Mouse spinal cord one day after injury versus sham

Spinal cord tissue was collected from mice one day after a spinal cord injury and compared with cord from sham-operated mice using label-free mass spectrometry. The first day after injury is dominated by bleeding, disruption of the blood-spinal cord barrier and the arrival of neutrophils.

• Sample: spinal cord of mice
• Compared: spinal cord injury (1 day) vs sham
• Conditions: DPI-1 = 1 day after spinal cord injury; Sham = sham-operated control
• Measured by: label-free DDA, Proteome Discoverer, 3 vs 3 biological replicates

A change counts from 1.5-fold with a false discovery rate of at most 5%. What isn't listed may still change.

Of 886 proteins tested, 6 were higher and 3 lower in “DPI-1” than in “Sham”.

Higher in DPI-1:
Vitamin D-binding protein (Gc): 26-fold, 3/3 agree; Alpha-1-antitrypsin 1-4 (Serpina1d): 6.4-fold, 3/3 agree; Albumin (Alb): 5-fold, 3/3 agree; Serotransferrin (Tf): 4.3-fold, 3/3 agree.

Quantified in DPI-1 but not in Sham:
Cathelicidin antimicrobial peptide (Camp): 3/3 replicates; Neutrophilic granule protein (Ngp): 3/3 replicates.

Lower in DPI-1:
ProSAAS (Pcsk1n): 14-fold, 3/3 agree; ATP synthase F(0) complex subunit g, mitochondrial (Atp5mg): 14-fold, 3/3 agree; Cytochrome c oxidase subunit 7A2-like, mitochondrial (Cox7a2l): 11-fold, 3/3 agree.

The increases are almost all plasma proteins (vitamin D-binding protein, alpha-1-antitrypsin, albumin, transferrin) and neutrophil granule proteins (cathelicidin, neutrophilic granule protein), reflecting blood and neutrophils entering the lesion rather than changes in neural cells themselves.